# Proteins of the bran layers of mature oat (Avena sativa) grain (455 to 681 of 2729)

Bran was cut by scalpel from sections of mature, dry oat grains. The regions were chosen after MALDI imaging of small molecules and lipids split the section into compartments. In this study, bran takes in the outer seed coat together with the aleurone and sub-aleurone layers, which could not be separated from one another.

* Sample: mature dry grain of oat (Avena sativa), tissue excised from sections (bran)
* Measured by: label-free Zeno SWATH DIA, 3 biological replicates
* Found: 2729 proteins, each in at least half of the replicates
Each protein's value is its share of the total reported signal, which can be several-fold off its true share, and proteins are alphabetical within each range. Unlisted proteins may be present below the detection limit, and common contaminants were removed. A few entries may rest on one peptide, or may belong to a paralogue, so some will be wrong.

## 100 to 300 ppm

| gene | protein name | organism |
| --- | --- | --- |
| 21D7 | Probable 26S proteasome non-ATPase regulatory subunit 3 | Nicotiana tabacum |
| ABCE2 | ABC transporter E family member 2 | Arabidopsis thaliana |
| ACL1.1 | Acyl carrier protein 1, chloroplastic | Hordeum vulgare |
| ACR3 | ACT domain-containing protein ACR3 | Arabidopsis thaliana |
| ACX1 | Peroxisomal acyl-coenzyme A oxidase 1 | Arabidopsis thaliana |
| AGD2 | Probable LL-diaminopimelate aminotransferase, chloroplastic | Oryza sativa |
| AIP2 | DEAD-box ATP-dependent RNA helicase 15 | Oryza sativa |
| AKR4C9 | NADPH-dependent aldo-keto reductase, chloroplastic | Arabidopsis thaliana |
| ALA2 | Alanine aminotransferase 2 | Panicum miliaceum |
| ALATS | Alanine--tRNA ligase | Arabidopsis thaliana |
| ALDH12A1 | Delta-1-pyrroline-5-carboxylate dehydrogenase 12A1, mitochondrial | Arabidopsis thaliana |
| ALDH2C4 | Aldehyde dehydrogenase family 2 member C4 | Arabidopsis thaliana |
| ALDH6B2 | Methylmalonate-semialdehyde dehydrogenase [acylating], mitochondrial | Arabidopsis thaliana |
| AO1 | Indole-3-acetaldehyde oxidase | Zea mays |
| APS1 | Acid phosphatase 1 | Solanum lycopersicum |
| asd | Aspartate-semialdehyde dehydrogenase | Synechocystis sp. |
| At1g09620 | Leucine--tRNA ligase, cytoplasmic | Arabidopsis thaliana |
| At1g29880 | Glycine--tRNA ligase, mitochondrial 1 | Arabidopsis thaliana |
| At1g72550 | Phenylalanine--tRNA ligase beta subunit, cytoplasmic | Arabidopsis thaliana |
| At1g74260 | Probable phosphoribosylformylglycinamidine synthase, chloroplastic/mitochondrial | Arabidopsis thaliana |
| At2g21870 | Probable ATP synthase 24 kDa subunit, mitochondrial | Arabidopsis thaliana |
| At3g03980 | NADPH-dependent aldehyde reductase-like protein, chloroplastic | Arabidopsis thaliana |
| At3g12390 | Nascent polypeptide-associated complex subunit alpha-like protein 1 | Arabidopsis thaliana |
| At3g13930 | Dihydrolipoyllysine-residue acetyltransferase component 2 of pyruvate dehydrogenase complex, mitochondrial | Arabidopsis thaliana |
| At3g49020 | FBD-associated F-box protein At3g49020 | Arabidopsis thaliana |
| At4g10320 | Isoleucine--tRNA ligase, cytoplasmic | Arabidopsis thaliana |
| At4g12130 | Putative transferase At4g12130, mitochondrial | Arabidopsis thaliana |
| At4g24830 | Argininosuccinate synthase, chloroplastic | Arabidopsis thaliana |
| At4g39280 | Phenylalanine--tRNA ligase alpha subunit, cytoplasmic | Arabidopsis thaliana |
| AT5 | Acyl transferase 5 | Oryza sativa |
| At5g10920 | Argininosuccinate lyase, chloroplastic | Arabidopsis thaliana |
| At5g16150 | Plastidic glucose transporter 4 | Arabidopsis thaliana |
| At5g26710 | Glutamate--tRNA ligase, cytoplasmic | Arabidopsis thaliana |
| AT9 | Acyl transferase 9 | Oryza sativa |
| ATP4 | ATP synthase subunit delta', mitochondrial | Ipomoea batatas |
| ATPO | ATP synthase subunit O, mitochondrial | Ipomoea batatas |
| AVESA.00001b.r3.1Cg0000398 | uncharacterized |  |
| AVESA.00001b.r3.2Ag0002541 | uncharacterized |  |
| AVESA.00001b.r3.2Cg0001692 | uncharacterized |  |
| AVESA.00001b.r3.6Ag0001020 | uncharacterized |  |
| BADH2 | Betaine aldehyde dehydrogenase 2 | Oryza sativa |
| BAS1 | 2-Cys peroxiredoxin BAS1, chloroplastic | Oryza sativa |
| BETAA-AD | Beta-adaptin-like protein A | Arabidopsis thaliana |
| BGLU26 | Beta-glucosidase 26 | Oryza sativa |
| BRO1 | Vacuolar-sorting protein BRO1 | Arabidopsis thaliana |
| CAND1 | Cullin-associated NEDD8-dissociated protein 1 | Arabidopsis thaliana |
| CARB | Carbamoyl phosphate synthase arginine-specific large chain, chloroplastic | Oryza sativa |
| CAS | Exportin-2 | Arabidopsis thaliana |
| CAT1 | Catalase isozyme 1 | Hordeum vulgare |
| CBP31 | Serine carboxypeptidase-like | Oryza sativa |
| CBSCBS2 | SNF1-related protein kinase regulatory subunit gamma-1-like | Arabidopsis thaliana |
| CCT2 | T-complex protein 1 subunit beta | Arabidopsis thaliana |
| CCT3 | T-complex protein 1 subunit gamma | Arabidopsis thaliana |
| CCT4 | T-complex protein 1 subunit delta | Arabidopsis thaliana |
| Cht5 | Chitinase 5 | Oryza sativa |
| CLPB2 | Chaperone protein ClpB2, chloroplastic | Oryza sativa |
| CLPC1 | Chaperone protein ClpC1, chloroplastic | Oryza sativa |
| CLPP2 | ATP-dependent Clp protease proteolytic subunit 2, mitochondrial | Arabidopsis thaliana |
| CML7 | Probable calcium-binding protein CML7 | Oryza sativa |
| CPS1 | Cysteine--tRNA ligase CPS1, chloroplastic/mitochondrial | Zea mays |
| CRT | Calreticulin | Zea mays |
| CRT1 | Calreticulin-1 | Arabidopsis thaliana |
| CXE15 | Strigolactones hydrolase CXE15 | Arabidopsis thaliana |
| CYP | Peptidyl-prolyl cis-trans isomerase | Solanum lycopersicum |
| CYS1 | Cysteine synthase | Triticum aestivum |
| DDI1 | Protein DNA-DAMAGE INDUCIBLE 1 | Arabidopsis thaliana |
| DEGP7 | Protease Do-like 7 | Arabidopsis thaliana |
| DHAD | Dihydroxy-acid dehydratase, chloroplastic | Arabidopsis thaliana |
| DJ1B | Protein DJ-1 homolog B | Arabidopsis thaliana |
| DNJH | DnaJ protein homolog ANJ1 | Atriplex nummularia |
| DPE2 | 4-alpha-glucanotransferase DPE2 | Oryza sativa |
| ECI2 | Enoyl-CoA delta isomerase 2, peroxisomal | Arabidopsis thaliana |
| eif3g | Eukaryotic translation initiation factor 3 subunit G | Danio rerio |
| eif3J | Eukaryotic translation initiation factor 3 subunit J | Dictyostelium discoideum |
| eif3m | Eukaryotic translation initiation factor 3 subunit M | Dictyostelium discoideum |
| EIF4A3A | Eukaryotic initiation factor 4A-III homolog A | Oryza sativa |
| EMB1027 | Arginine--tRNA ligase, chloroplastic/mitochondrial | Arabidopsis thaliana |
| ENL1 | Early nodulin-like protein 1 |  |
| ERF1-2 | Eukaryotic peptide chain release factor subunit 1-2 | Arabidopsis thaliana |
| ERS1 | Probable ethylene response sensor 1 | Oryza sativa |
| EX1 | Protein EXECUTER 1, chloroplastic | Oryza sativa |
| F16P2 | Fructose-1,6-bisphosphatase, cytosolic | Oryza coarctata |
| FAH | Fumarylacetoacetase | Oryza sativa |
| FBA3 | Fructose-bisphosphate aldolase 3, chloroplastic | Arabidopsis thaliana |
| FLXL3 | Protein FLX-like 3 | Arabidopsis thaliana |
| fmdA | Formamidase | Methylophilus methylotrophus |
| FRK1 | Fructokinase-1 | Oryza sativa |
| FTIP3 | FT-interacting protein 3 | Arabidopsis thaliana |
| FTIP7 | FT-interacting protein 7 | Oryza sativa |
| G6PGH1 | 6-phosphogluconate dehydrogenase, decarboxylating 1 | Oryza sativa |
| GDI2 | Guanosine nucleotide diphosphate dissociation inhibitor 2 | Arabidopsis thaliana |
| GLGL1 | Glucose-1-phosphate adenylyltransferase large subunit 1, chloroplastic/amyloplastic | Hordeum vulgare |
| GLN1-1 | Glutamine synthetase cytosolic isozyme 1-1 | Oryza sativa |
| GRC2 | Glutathione reductase, cytosolic | Oryza sativa |
| GRPE | Protein GrpE {ECO:0000255 |  |
| GST3 | Glutathione S-transferase 3 | Zea mays |
| GSVIVT00026920001 | Probable polygalacturonase | Vitis vinifera |
| GSVIVT00034021001 | Small ribosomal subunit protein uS2 | Vitis vinifera |
| H1 | Histone H1 | Solanum pennellii |
| HEXO3 | Beta-hexosaminidase 3 | Arabidopsis thaliana |
| HIR4 | Hypersensitive-induced response protein 4 | Arabidopsis thaliana |
| HIS2A | Histone H2AX | Cicer arietinum |
| HMGL | HMG1/2-like protein | Triticum aestivum |
| HPR | Glycerate dehydrogenase HPR, peroxisomal | Arabidopsis thaliana |
| HSP18.6 | 18.6 kDa class III heat shock protein | Oryza sativa |
| HSP81-1 | Heat shock protein 81-1 | Oryza sativa |
| HSP90-5 | Heat shock protein 90-5, chloroplastic | Arabidopsis thaliana |
| HSP90-6 | Heat shock protein 90-6, mitochondrial | Arabidopsis thaliana |
| IDI2 | Methylthioribose-1-phosphate isomerase | Hordeum vulgare |
| IDS3 | 2'-deoxymugineic-acid 2'-dioxygenase | Hordeum vulgare |
| IF2B | Eukaryotic translation initiation factor 2 subunit beta | Triticum aestivum |
| Ipo5 | Importin-5 | Mus musculus |
| IPP | Soluble inorganic pyrophosphatase | Zea mays |
| KOB1 | Probable voltage-gated potassium channel subunit beta | Oryza sativa |
| KPNB1 | Importin subunit beta-1 | Arabidopsis thaliana |
| KPYC | Pyruvate kinase, cytosolic isozyme | Nicotiana tabacum |
| LACS9 | Long chain acyl-CoA synthetase 9, chloroplastic | Arabidopsis thaliana |
| LGUL | Lactoylglutathione lyase | Cicer arietinum |
| LKHA4 | Leucine aminopeptidase | Oryza sativa |
| MBD11 | Methyl-CpG-binding domain-containing protein 11 | Arabidopsis thaliana |
| MPPbeta | Probable mitochondrial-processing peptidase subunit beta, mitochondrial | Arabidopsis thaliana |
| MPT3 | Mitochondrial phosphate carrier protein 3, mitochondrial | Arabidopsis thaliana |
| MSBP1 | Membrane steroid-binding protein 1 | Oryza sativa |
| MTK1 | Methylthioribose kinase 1 | Oryza sativa |
| NAP1;1 | Nucleosome assembly protein 1;1 | Oryza sativa |
| NAP1;2 | Nucleosome assembly protein 1;2 | Oryza sativa |
| NDUS1 | NADH dehydrogenase [ubiquinone] iron-sulfur protein 1, mitochondrial | Solanum tuberosum |
| NFY2 | Nuclear transcription factor Y subunit B | Oryza sativa |
| NLP3 | Omega-amidase, chloroplastic | Arabidopsis thaliana |
| OBAP1A | Oil body-associated protein 1A | Zea mays |
| ogdh | 2-oxoglutarate dehydrogenase, mitochondrial | Dictyostelium discoideum |
| OLP1 | Osmotin-like protein | Solanum lycopersicum |
| Os02g0149800 | Probable protein phosphatase 2C 10 | Oryza sativa |
| Os02g0209100 | Coatomer subunit beta'-2 | Oryza sativa |
| Os02g0642300 | Probable ascorbate-specific transmembrane electron transporter 1 | Arabidopsis thaliana |
| Os02g0778400 | UMP-CMP kinase 4 | Oryza sativa |
| Os03g0158200 | DEAD-box ATP-dependent RNA helicase 38 | Oryza sativa |
| Os04g0119400 | Pyruvate dehydrogenase E1 component subunit alpha-3, chloroplastic | Oryza sativa |
| Os04g0650000 | Oryzain alpha chain | Oryza sativa |
| Os06g0246500 | Pyruvate dehydrogenase E1 component subunit alpha-2, mitochondrial | Oryza sativa |
| Os06g0265000 | Asparagine synthetase [glutamine-hydrolyzing] 2 | Oryza sativa |
| Os06g0508700 | Probable methionine--tRNA ligase | Oryza sativa |
| Os07g0201100 | Coatomer subunit gamma-2 | Oryza sativa |
| Os07g0577700 | Succinate--CoA ligase [ADP-forming] subunit alpha, mitochondrial | Oryza sativa |
| Os08g0117200 | Small ribosomal subunit protein uS15z | Oryza sativa |
| Os08g0398700 | Aminopeptidase M1-B | Oryza sativa |
| Os08g0562700 | Puromycin-sensitive aminopeptidase | Oryza sativa |
| Os09g0520700 | DEAD-box ATP-dependent RNA helicase 7 | Oryza sativa |
| Os12g0616900 | Pyruvate dehydrogenase E1 component subunit beta-3, chloroplastic | Oryza sativa |
| OST48 | Dolichyl-diphosphooligosaccharide--protein glycosyltransferase 48 kDa subunit | Oryza sativa |
| PAE5 | Pectin acetylesterase 5 | Arabidopsis thaliana |
| PBE1 | Proteasome subunit beta type-5-A | Arabidopsis thaliana |
| PL10A | DEAD-box ATP-dependent RNA helicase 37 | Oryza sativa |
| PLD1 | Phospholipase D alpha 1 | Zea mays |
| PP2AA1 | Serine/threonine-protein phosphatase 2A 65 kDa regulatory subunit A alpha isoform | Arabidopsis thaliana |
| PPA-AT | Bifunctional aspartate aminotransferase and glutamate/aspartate-prephenate aminotransferase | Petunia hybrida |
| PUR5 | Phosphoribosylformylglycinamidine cyclo-ligase, chloroplastic/mitochondrial | Vigna unguiculata |
| PXM16 | Insulin-degrading enzyme-like 1, peroxisomal | Arabidopsis thaliana |
| qor | Quinone oxidoreductase | Pseudomonas aeruginosa |
| RAB15 | Dehydrin Rab15 | Triticum aestivum |
| RAB25 | Dehydrin Rab25 | Oryza sativa |
| RAB2A | Ras-related protein Rab-2-A | Zea mays |
| RAB5A | Ras-related protein Rab5A | Oryza sativa |
| RABA2A | Ras-related protein RABA2a | Arabidopsis thaliana |
| RABE1C | Ras-related protein RABE1c | Arabidopsis thaliana |
| RALF23 | Rapid alkalinization factor 23 | Arabidopsis thaliana |
| rhmA | 2-keto-3-deoxy-L-rhamnonate aldolase | Escherichia coli |
| RPL23 | Large ribosomal subunit protein uL14 | Nicotiana tabacum |
| RPL31 | Large ribosomal subunit protein eL31 | Perilla frutescens |
| RPN10 | 26S proteasome non-ATPase regulatory subunit 4 homolog | Oryza sativa |
| RPN11 | 26S proteasome non-ATPase regulatory subunit 14 homolog | Arabidopsis thaliana |
| RPN12A | 26S proteasome non-ATPase regulatory subunit 8 homolog A | Arabidopsis thaliana |
| RPN1A | 26S proteasome non-ATPase regulatory subunit 2 homolog A | Arabidopsis thaliana |
| RPN2 | Dolichyl-diphosphooligosaccharide--protein glycosyltransferase subunit 2 | Oryza sativa |
| RPN5A | 26S proteasome non-ATPase regulatory subunit 12 homolog A | Arabidopsis thaliana |
| RPN6 | 26S proteasome non-ATPase regulatory subunit 11 homolog | Arabidopsis thaliana |
| RPP2B | Large ribosomal subunit protein P2B | Zea mays |
| RPP3A | Large ribosomal subunit protein P3 | Zea mays |
| RPS14C | Small ribosomal subunit protein uS11x | Arabidopsis thaliana |
| RPS15 | Small ribosomal subunit protein uS19 | Oryza sativa |
| RPT1A | 26S proteasome regulatory subunit 7A | Oryza sativa |
| RPT6A | 26S proteasome regulatory subunit 8 homolog A | Arabidopsis thaliana |
| RTNLB2 | Reticulon-like protein B2 | Arabidopsis thaliana |
| SAMS1 | S-adenosylmethionine synthase 1 | Triticum monococcum |
| SBT3.17 | Subtilisin-like protease SBT3.17 | Arabidopsis thaliana |
| SCPL50 | Serine carboxypeptidase-like 50 | Arabidopsis thaliana |
| SD16 | Receptor-like serine/threonine-protein kinase SD1-6 | Arabidopsis thaliana |
| SDH1 | Succinate dehydrogenase [ubiquinone] flavoprotein subunit, mitochondrial | Oryza sativa |
| SEC24A | Protein transport protein SEC24 A | Arabidopsis thaliana |
| SEC24C | Protein transport protein SEC24 C | Arabidopsis thaliana |
| SHM4 | Serine hydroxymethyltransferase 4 | Arabidopsis thaliana |
| snu13 | NHP2-like protein 1 | Xenopus laevis |
| SODCP | Superoxide dismutase [Cu-Zn], chloroplastic | Oryza sativa |
| SOK3 | Protein SOSEKI 3 | Arabidopsis thaliana |
| SPAC1F5.03c | Putative oxidoreductase C1F5.03c | Schizosaccharomyces pombe |
| SYNC1 | Asparagine--tRNA ligase, cytoplasmic 1 | Arabidopsis thaliana |
| SYS | Serine--tRNA ligase | Helianthus annuus |
| TBL12 | Protein trichome birefringence-like 12 | Arabidopsis thaliana |
| TCPE2 | T-complex protein 1 subunit epsilon | Avena sativa |
| THIC1 |  |  |
| THRRS | Threonine--tRNA ligase, mitochondrial 1 | Arabidopsis thaliana |
| TIF3B1 | Eukaryotic translation initiation factor 3 subunit B | Nicotiana tabacum |
| TIF3C1 | Eukaryotic translation initiation factor 3 subunit C | Medicago truncatula |
| TIF3D1 | Eukaryotic translation initiation factor 3 subunit D | Arabidopsis thaliana |
| TIF3E1 | Eukaryotic translation initiation factor 3 subunit E | Arabidopsis thaliana |
| TIF3H1 | Eukaryotic translation initiation factor 3 subunit H | Arabidopsis thaliana |
| TIF3I1 | Eukaryotic translation initiation factor 3 subunit I | Arabidopsis thaliana |
| TMN11 | Transmembrane 9 superfamily member 11 | Arabidopsis thaliana |
| TPIC | Triosephosphate isomerase, chloroplastic | Secale cereale |
| TPP8 | Probable trehalose-phosphate phosphatase 8 | Oryza sativa |
| TPRL3 | Tropinone reductase-like 3 | Erythroxylum coca |
| TUBB3 | Tubulin beta-3 chain | Triticum aestivum |
| TWN2 | Valine--tRNA ligase, mitochondrial 1 | Arabidopsis thaliana |
| UGD4 | UDP-glucose 6-dehydrogenase 4 | Oryza sativa |
| UGT94E5 | Beta-D-glucosyl crocetin beta-1,6-glucosyltransferase | Gardenia jasminoides |
| UXS2 | UDP-glucuronic acid decarboxylase 2 | Arabidopsis thaliana |
| v1g169424 | Eukaryotic translation initiation factor 3 subunit L | Nematostella vectensis |
| VATE | V-type proton ATPase subunit E | Spinacia oleracea |
| VATP-P1 | V-type proton ATPase 16 kDa proteolipid subunit | Avena sativa |
| VDAC2 | Mitochondrial outer membrane protein porin 2 | Oryza sativa |
| VDAC5 | Mitochondrial outer membrane protein porin 5 | Oryza sativa |
| VPS26A | Vacuolar protein sorting-associated protein 26A | Arabidopsis thaliana |
| VPS35B | Vacuolar protein sorting-associated protein 35B | Arabidopsis thaliana |
| VSR1 | Vacuolar-sorting receptor 1 | Arabidopsis thaliana |
| VSR2 | Vacuolar-sorting receptor 2 | Arabidopsis thaliana |
| XTH8 | Xyloglucan endotransglycosylase/hydrolase protein 8 | Oryza sativa |
| XYLA | Xylose isomerase | Hordeum vulgare |